# Venous plasma oxylipins in non-pregnant ewes after chronic high-altitude hypoxia

Non-pregnant ewes were housed for more than 100 days at a research station at 3800 m, which causes chronic hypoxia, and then returned to low altitude for sampling. Their venous plasma oxylipins were compared with those of ewes kept at low altitude. Oxylipins are oxidised fatty acid mediators thought to reflect inflammation and oxidative stress.

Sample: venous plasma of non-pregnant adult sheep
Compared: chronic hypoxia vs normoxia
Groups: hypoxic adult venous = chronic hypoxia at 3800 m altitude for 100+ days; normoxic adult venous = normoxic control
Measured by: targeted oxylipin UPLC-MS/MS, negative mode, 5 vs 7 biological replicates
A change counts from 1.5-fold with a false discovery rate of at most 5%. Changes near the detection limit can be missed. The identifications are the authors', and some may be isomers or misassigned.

Of 49 compounds compared, none was higher and 1 lower in “hypoxic adult venous” than in “normoxic adult venous”.

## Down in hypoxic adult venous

| name | factor |
| --- | --- |
| 17,18-DiHETE | 9.4× |

17,18-DiHETE is formed from EPA by cytochrome P450 epoxidation followed by soluble epoxide hydrolase. Its plasma level depends strongly on dietary omega-3 intake, so differences in feed during the stay at altitude cannot be excluded as a contributor.